## BT_3460 – dGTP triphosphohydrolase in Bacteroides thetaiotaomicron [Q8A246]

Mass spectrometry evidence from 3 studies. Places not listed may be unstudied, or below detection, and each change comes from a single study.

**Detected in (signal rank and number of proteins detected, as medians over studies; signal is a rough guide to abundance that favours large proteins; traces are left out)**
  cultured cells | #1300 of 2100 (2 studies, 1200 to 1400)

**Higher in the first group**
  Bacteroides thetaiotaomicron VPI-5482 cultures in minimal medium; egg-white protein vs glucose as sole carbon source: 1.9-fold (n=3)

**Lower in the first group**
  whole cells of Bacteroides thetaiotaomicron VPI-5482; rokA (glucokinase) deletion vs wild type: 1.5-fold (n=5)